**ARPP19 – cAMP-regulated phosphoprotein 19, Sus scrofa [Q712U6]**

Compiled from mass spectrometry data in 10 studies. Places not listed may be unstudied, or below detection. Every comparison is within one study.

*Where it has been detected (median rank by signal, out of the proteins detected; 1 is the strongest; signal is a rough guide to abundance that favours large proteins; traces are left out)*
skeletal muscle; #150 of 780 (1 study)
WSL cells; #720 of 3000 (1 study)
pancreatic ductal organoids; #1400 of 8300 (1 study)
longissimus dorsi muscle; #1200 of 5100 (1 study)
heart left ventricle; #1100 of 3500 (1 study)
caudate nucleus; #1800 of 5100 (1 study)
skeletal muscle; #1500 of 3000 (1 study)
cerebral cortex; #2300 of 4600 (1 study)
anterior pituitary cells; #3000 of 6400 (1 study)
pancreas; #3600 of 6900 (1 study)
liver; #3400 of 5600 (1 study)

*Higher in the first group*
longissimus dorsi muscle of large-body Lijiang pigs | 6 months vs 0 months old, large-body Lijiang pigs | 2.3x (n=3)
longissimus dorsi muscle of small-body Lijiang pigs | 6 months vs 0 months old, small-body Lijiang pigs | 1.9x (n=3)

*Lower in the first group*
skeletal muscle (tibialis cranialis) of 3.5-month-old pigs | Duchenne muscular dystrophy model (DMD exon 52 deletion) vs wild type | 1.9x (n=3)